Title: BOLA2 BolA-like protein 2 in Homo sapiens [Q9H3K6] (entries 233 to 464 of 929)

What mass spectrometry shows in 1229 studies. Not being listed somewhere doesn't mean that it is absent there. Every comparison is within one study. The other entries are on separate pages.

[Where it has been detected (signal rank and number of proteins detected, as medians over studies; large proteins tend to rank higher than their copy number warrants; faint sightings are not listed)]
• glioblastoma cells — no. 1100 of 6400 (5 studies, 560 to 2400)
• A549 cells (Homo sapiens with Influenza A virus) — no. 1200 of 7100 (4 studies, 900 to 2100)
• cholangiocytes — no. 1200 of 7500 (1 study)
• EBC-1 cells — no. 990 of 5000 (2 studies, 710 to 1300)
• kidney endothelial cells — no. 1300 of 8500 (1 study)
• WM239A cells — no. 1200 of 7200 (1 study)
• transplanted colon organoids — no. 960 of 4700 (1 study)
• MIA PaCa-2 cells — no. 1000 of 5100 (13 studies, middle half 840 to 1700)
• HepAD38 cells — no. 940 of 4400 (1 study)
• MFM223 and MDA-MB-231 cells — no. 1200 of 6900 (1 study)
• OV231 cells — no. 1200 of 7200 (1 study)
• dental pulp stem cells — no. 940 of 4400 (1 study)
• hepatic progenitor cells — no. 830 of 3400 (1 study)
• tear fluid — no. 780 of 3000 (5 studies, 420 to 1100)
• MelJuSo cells — no. 1000 of 5000 (2 studies, 940 to 1100)
• lentoid bodies — no. 1300 of 8700 (1 study)
• HPB-ALL cells — no. 820 of 3200 (1 study)
• OCI-AML3 cells — no. 950 of 4300 (3 studies, 900 to 1400)
• colon organoids — no. 840 of 3300 (3 studies, 800 to 1800)
• THP-1 cells (Homo sapiens with Mycobacterium marinum) — no. 800 of 3100 (1 study)
• CD4+CCR6+ T cells — no. 1000 of 5000 (1 study)
• HGEK-16 gingival keratinocytes — no. 810 of 3100 (1 study)
• NCI-H1650 cells — no. 850 of 3300 (1 study)
• A549 cells (Homo sapiens with Severe acute respiratory syndrome coronavirus 2) — no. 930 of 4100 (4 studies, 560 to 1700)
• SUIT-2 cells — no. 700 of 2300 (2 studies, 620 to 790)
• subcutaneous adipose tissue — no. 1000 of 4800 (2 studies, 940 to 1100)
• umbilical cord blood — no. 690 of 2200 (1 study)
• HGEK-16 gingival keratinocytes (Homo sapiens with Aggregatibacter actinomycetemcomitans) — no. 850 of 3300 (1 study)
• monocyte-derived dendritic cells — no. 680 of 2100 (1 study)
• infected red blood cells (Plasmodium falciparum with Homo sapiens) — no. 640 of 1900 (1 study)
• SW620 cells — no. 1000 of 5000 (6 studies, 640 to 2200)
• induced pluripotent stem cells — no. 1300 of 7300 (18 studies, middle half 990 to 1500)
• H1792 cells — no. 800 of 2900 (1 study)
• bone marrow reticulocytes — no. 630 of 1700 (1 study)
• SQ20B cells — no. 860 of 3200 (1 study)
• N/TERT keratinocytes — no. 1000 of 4700 (1 study)
• MRC-5 cells — no. 900 of 3500 (1 study)
• Huh-7 Lunet cells — no. 790 of 2700 (1 study)
• bronchial epithelial cells (Homo sapiens with Severe acute respiratory syndrome-related coronavirus) — no. 1100 of 5400 (1 study)
• HT-29 cells — no. 1300 of 7100 (6 studies, 540 to 2800)
• lung adenocarcinoma cells — no. 1300 of 7100 (2 studies, 970 to 1600)
• TT cells — no. 1400 of 8100 (1 study)
• bronchial epithelial cells (Homo sapiens with Severe acute respiratory syndrome coronavirus 2) — no. 1100 of 5400 (1 study)
• ACHN cells — no. 900 of 3400 (1 study)
• bronchial epithelial cells — no. 1100 of 5500 (1 study)
• brain microvascular endothelial cells — no. 1100 of 4900 (5 studies, 820 to 1100)
• iPSC-derived neurons — no. 1300 of 6800 (6 studies, 780 to 3400)
• SK-N-BE(2) cells (Homo sapiens with Human alphaherpesvirus 3) — no. 1200 of 5600 (1 study)
• HaCaT cells — no. 880 of 3200 (8 studies, middle half 690 to 1000)
• prostate tumor orthograft (Homo sapiens with Mus musculus) — no. 840 of 3000 (1 study)
• KM12C cells — no. 1300 of 6800 (1 study)
• H4 neuroglioma cells — no. 920 of 3500 (1 study)
• A431/CCKBR cells — no. 930 of 3500 (1 study)
• SK-N-SH cells — no. 910 of 3300 (1 study)
• monocytes — no. 920 of 3400 (2 studies, 880 to 960)
• type 2 skeletal muscle fibers — no. 690 of 1900 (1 study)
• HUVEC — no. 1300 of 6500 (5 studies, 1200 to 1700)
• T47D cells — no. 1100 of 4300 (8 studies, middle half 650 to 1300)
• ovarian tumor — no. 1400 of 7300 (3 studies, 1000 to 2100)
• RKO cells — no. 1100 of 4700 (8 studies, middle half 770 to 1600)
• CD4+ T cells — no. 1400 of 7700 (3 studies, 920 to 3700)
• U251 cells — no. 1200 of 5400 (3 studies, 610 to 1400)
• cultured adipocytes — no. 1300 of 6000 (1 study)
• organotypic epidermis — no. 1300 of 6700 (1 study)
• epithelial cells — no. 880 of 2900 (1 study)
• NCI-H838 cells — no. 920 of 3100 (1 study)
• LNCaP cells — no. 1300 of 6300 (5 studies, 790 to 2000)
• MKN cells — no. 780 of 2200 (1 study)
• 22Rv1 cells — no. 1200 of 5200 (7 studies, 290 to 2100)
• 293T cells — no. 1200 of 5400 (2 studies, 680 to 1800)
• telencephalic organoids — no. 1300 of 5900 (1 study)
• THP-1 macrophages — no. 1100 of 4800 (9 studies, middle half 540 to 1400)
• SNU-387 cells — no. 1300 of 6300 (2 studies, 580 to 2100)
• cerebral organoids — no. 1300 of 5700 (8 studies, middle half 1100 to 1500)
• IMR-90 cells — no. 1500 of 8500 (1 study)
• SUM159PT cells — no. 1200 of 5500 (3 studies, 350 to 3600)
• SK-N-SH cells (Homo sapiens with Severe acute respiratory syndrome coronavirus 2) — no. 1100 of 4600 (1 study)
• astrocytes — no. 950 of 3200 (2 studies, 940 to 960)
• GAMG cells — no. 1400 of 7000 (2 studies, 700 to 2100)
• MNT-1 cells — no. 1300 of 5800 (2 studies, 750 to 1800)
• CD3+ T cells — no. 950 of 3100 (1 study)
• DLD-1 cells — no. 1100 of 4200 (8 studies, middle half 860 to 1200)
• BT-474 cells — no. 1300 of 6100 (3 studies, 940 to 2300)
• dermal microvascular endothelial cells — no. 1400 of 6700 (2 studies, 820 to 2000)
• DAOY cells — no. 1300 of 5900 (2 studies, 900 to 1800)
• synovial fibroblasts — no. 1100 of 4100 (2 studies, 450 to 1700)
• medulloblastoma — no. 1500 of 7700 (2 studies, 1200 to 1800)
• OVCAR-8 cells — no. 1400 of 6300 (2 studies, 1200 to 1600)
• LPS141 cells — no. 1400 of 6600 (1 study)
• gingival fibroblasts (Homo sapiens with Human alphaherpesvirus 1) — no. 1300 of 5200 (1 study)
• HFE cells — no. 710 of 1700 (1 study)
• monocyte-derived macrophages — no. 1300 of 5700 (6 studies, 810 to 3300)
• iPSC-derived cardiomyocytes — no. 1400 of 6000 (7 studies, 620 to 1700)
• Huh1 cells — no. 1300 of 5900 (2 studies, 350 to 2300)
• skin fibroblasts — no. 1200 of 4500 (6 studies, 620 to 2300)
• KM12 cells — no. 1300 of 5500 (2 studies, 1100 to 1500)
• melanoma — no. 1500 of 7300 (3 studies, 320 to 4100)
• aortic endothelial cells — no. 1400 of 6100 (2 studies, 1200 to 1500)
• induced regulatory T cells — no. 1000 of 3500 (1 study)
• LUHMES cells — no. 1200 of 4700 (2 studies, 660 to 1800)
• A1847 cells — no. 1200 of 4400 (1 study)
• cultured breast cell line — no. 1500 of 6900 (1 study)
• peripheral blood leukocytes — no. 1100 of 4100 (1 study)
• hepatocyte-like cells — no. 1000 of 3300 (1 study)
• CD4+ CAR-T cells — no. 1300 of 5100 (1 study)
• air-liquid interface bronchial epithelial cultures (Homo sapiens with Rhinovirus C) — no. 790 of 1900 (1 study)
• keratinocytes — no. 1200 of 4100 (6 studies, 780 to 1700)
• PC-3 and PC-3M cells — no. 920 of 2600 (1 study)
• breast cell lines — no. 880 of 2300 (1 study)
• NCI-H292 cells — no. 1400 of 6000 (1 study)
• EGI-1 cells — no. 1400 of 5800 (1 study)
• SKOV3-IP1 cells — no. 1400 of 6300 (1 study)
• trophectoderm stem cells — no. 1000 of 3000 (1 study)
• CHLA-266 cells — no. 950 of 2700 (1 study)
• liver metastasis — no. 1500 of 7000 (1 study)
• HPAC cells — no. 860 of 2200 (2 studies, 800 to 910)
• pluripotent stem cell-derived neurons — no. 1200 of 4100 (1 study)
• SW480 and SW620 cells — no. 1100 of 3700 (1 study)
• HCT116 cells — no. 1300 of 4900 (33 studies, middle half 780 to 1700)
• WaGa cells (Homo sapiens with Merkel cell polyomavirus) — no. 1200 of 4200 (1 study)
• RPTEC/TERT1 cells — no. 1100 of 3300 (2 studies, 870 to 1300)
• Ishikawa cells — no. 1400 of 5400 (2 studies)
• regulatory T cells — no. 1000 of 3100 (1 study)
• type 1 skeletal muscle fibers — no. 810 of 1900 (1 study)
• RD cells — no. 1700 of 7700 (2 studies, 1300 to 2000)
• SK-MEL-239 cells — no. 1300 of 4700 (1 study)
• 293T cells (Homo sapiens with Severe acute respiratory syndrome coronavirus 2) — no. 1600 of 7600 (1 study)
• pericytes (Homo sapiens with Human immunodeficiency virus 1 with Severe acute respiratory syndrome coronavirus 2) — no. 1500 of 6500 (1 study)
• cortical neurons — no. 880 of 2200 (1 study)
• MO3.13 cells — no. 960 of 2600 (2 studies, 920 to 1000)
• neuroblastoma cells — no. 980 of 2700 (2 studies, 970 to 1000)
• MCF10A cells — no. 1300 of 4500 (10 studies, middle half 880 to 1700)
• WPMY-1 cells — no. 1100 of 3100 (1 study)
• AML cells — no. 1500 of 5800 (4 studies, 600 to 3900)
• KM12SM cells — no. 1600 of 6700 (1 study)
• dermal lymphatic endothelial cells — no. 1300 of 4600 (1 study)
• 786-O cells — no. 900 of 2200 (1 study)
• conventional CD4+ T cells — no. 1100 of 3000 (1 study)
• SW48 cells — no. 1100 of 3400 (1 study)
• intestinal organoid monolayers (Homo sapiens with microbial community) — no. 1600 of 6300 (1 study)
• bone marrow mesenchymal stromal cells — no. 1500 of 5800 (1 study)
• tumor pericytes — no. 1500 of 5600 (1 study)
• RPE1 cells — no. 1100 of 3000 (5 studies, 770 to 2800)
• Calu-3 cells (Homo sapiens with Severe acute respiratory syndrome coronavirus 2) — no. 1700 of 7400 (4 studies, 740 to 3400)
• Huh7 cells (Homo sapiens with SARS coronavirus) — no. 1600 of 6500 (1 study)
• HCT-15 cells — no. 1500 of 5900 (2 studies, 310 to 2700)
• skin-derived mast cells — no. 1300 of 4100 (1 study)
• breast — no. 1300 of 4200 (4 studies, 670 to 2000)
• HCA2 fibroblasts — no. 890 of 2000 (1 study)
• DKFZ-BT40 cells — no. 1500 of 5600 (1 study)
• alveolar type 2 epithelial cells — no. 1000 of 2600 (1 study)
• THP-1 cells — no. 1300 of 4400 (14 studies, middle half 1100 to 1500)
• AMO-1 cells — no. 1300 of 3900 (2 studies, 1100 to 1400)
• MCF7-TR cells — no. 720 of 1300 (1 study)
• bone marrow mesenchymal progenitor cells — no. 1200 of 3500 (1 study)
• ocular surface — no. 810 of 1600 (1 study)
• meibomian gland carcinoma cells — no. 1200 of 3800 (1 study)
• Huh7 cells — no. 1700 of 7000 (12 studies, middle half 1200 to 2500)
• Caco-2 cells — no. 1400 of 4900 (6 studies, 1200 to 2900)
• pelvis — no. 1500 of 5400 (1 study)
• mammary xenograft tumor (Homo sapiens with Mus musculus) — no. 1800 of 8100 (1 study)
• epidermis of skin equivalent — no. 1200 of 3700 (1 study)
• choroid plexus organoids — no. 1600 of 6300 (1 study)
• aortic valve — no. 1300 of 3800 (1 study)
• U2OS cells — no. 1700 of 6500 (14 studies, middle half 1200 to 2800)
• colorectal adenoma — no. 1500 of 5200 (2 studies, 1400 to 1600)
• pericytes (Homo sapiens with Severe acute respiratory syndrome coronavirus 2) — no. 1700 of 6500 (1 study)
• white matter — no. 1200 of 3600 (3 studies, 900 to 3800)
• PEO1 cells — no. 1600 of 6300 (1 study)
• CD8+ T cells — no. 930 of 2000 (2 studies)
• Panc 10.05 cells — no. 1500 of 5500 (1 study)
• articular chondrocytes — no. 1800 of 7200 (1 study)
• KMS-34 cells — no. 1400 of 4700 (1 study)
• adipose tissue mast cells — no. 1100 of 3000 (1 study)
• iPSC-derived cardiac cells — no. 1700 of 6800 (1 study)
• nasal secretions — no. 790 of 1400 (1 study)
• MAST109 cells — no. 2000 of 8700 (1 study)
• bone marrow — no. 1300 of 3800 (2 studies)
• activated CD4+ T cells — no. 1200 of 3400 (1 study)
• iPSC-derived dopaminergic neurons — no. 2000 of 8800 (1 study)
• KCNR cells — no. 2000 of 8700 (1 study)
• OECM-1 cells — no. 1800 of 6700 (1 study)
• femoral artery — no. 1300 of 3600 (1 study)
• enteroids — no. 1700 of 6300 (1 study)
• thrombus — no. 1000 of 2300 (1 study)
• skull bone marrow — no. 1400 of 4300 (1 study)
• Caki-1 cells — no. 1100 of 2800 (2 studies, 840 to 1500)
• AC16 cells (Homo sapiens with Severe acute respiratory syndrome coronavirus 2) — no. 1400 of 4400 (1 study)
• iPSC-derived midbrain progenitor cells — no. 1800 of 6700 (1 study)
• substantia nigra — no. 1600 of 5000 (2 studies, 1200 to 2000)
• neuroepithelial stem cells — no. 1300 of 3200 (1 study)
• distal colon — no. 880 of 1600 (1 study)
• dermal fibroblasts — no. 1600 of 5000 (7 studies, 660 to 3500)
• oocytes — no. 970 of 1900 (1 study)
• pancreatic islets — no. 1600 of 5200 (2 studies, 1500 to 1700)
• Hs68 cells — no. 760 of 1200 (1 study)
• prostate cancer organoids — no. 1900 of 7100 (1 study)
• HFE145 cells — no. 1100 of 2400 (1 study)
• motor cortex — no. 1200 of 3000 (1 study)
• embryonic stem cells — no. 1900 of 7100 (6 studies, 440 to 4600)
• LN-18 cells — no. 1100 of 2300 (1 study)
• intestine — no. 1100 of 2400 (2 studies, 920 to 1300)
• LS180 cells — no. 2400 of 11000 (1 study)
• stem cell-derived islets — no. 1600 of 4700 (1 study)
• lymph node perfusate — no. 880 of 1500 (1 study)
• THP-1 cells (Homo sapiens with Semliki Forest virus) — no. 1600 of 4900 (1 study)
• Mast97 cells — no. 2100 of 8700 (1 study)
• foreskin fibroblasts — no. 1200 of 3000 (3 studies, 1100 to 5000)
• MDA-MB-231 cells — no. 1500 of 4200 (35 studies, middle half 1000 to 2400)
• monocyte-derived mature dendritic cells (Homo sapiens with Human alphaherpesvirus 1) — no. 1400 of 3900 (1 study)
• HepaRG cells — no. 1100 of 2200 (2 studies, 730 to 1400)
• skin mast cells — no. 1200 of 2900 (1 study)
• pancreatic stellate cells — no. 1200 of 2800 (2 studies, 660 to 1800)
• bone marrow stromal cells — no. 910 of 1600 (1 study)
• low-grade serous ovarian cancer cells — no. 1300 of 3400 (1 study)
• PeTa cells — no. 1400 of 3700 (1 study)
• macrophages — no. 1400 of 3900 (1 study)
• blood neutrophils — no. 1500 of 3900 (8 studies, middle half 1100 to 1800)
• SK-HEP-1 cells — no. 1400 of 3600 (1 study)
• BT-549 cells — no. 1800 of 5900 (4 studies, 760 to 3400)
• NUGC cells — no. 1100 of 2200 (1 study)
• brainstem organoids — no. 1300 of 3000 (1 study)
• VCaP cells — no. 1900 of 6300 (2 studies, 1800 to 1900)
• HAP1 cells — no. 2000 of 7100 (11 studies, middle half 790 to 2400)
• prostate cancer cells — no. 2200 of 8400 (2 studies, 790 to 3500)
• skin tumor — no. 1900 of 6500 (1 study)
• MDA-MB-468 cells — no. 1900 of 6200 (4 studies, 1200 to 3400)
• esophagus — no. 1600 of 4600 (4 studies, 810 to 2300)
• colorectal tumor — no. 1500 of 4000 (5 studies, 1000 to 2100)
• T24 cells — no. 1600 of 4400 (4 studies, 330 to 3300)
• Calu-3 cells — no. 2100 of 7400 (2 studies, 1000 to 3100)
• SW1990 cells — no. 2000 of 7000 (1 study)